Title: Mus musculus Beta-defensin 19 (Defb19)

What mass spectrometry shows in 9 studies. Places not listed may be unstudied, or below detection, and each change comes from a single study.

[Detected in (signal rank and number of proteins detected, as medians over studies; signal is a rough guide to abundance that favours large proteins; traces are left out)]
• testis: #2600 of 6600 (6 studies, 1500 to 5800)
• sperm: #2900 of 4200 (3 studies, 1600 to 3000)

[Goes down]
• Mov10l1 conditional knockout vs littermate control, in testes of adult mice: 5.4× (n=5)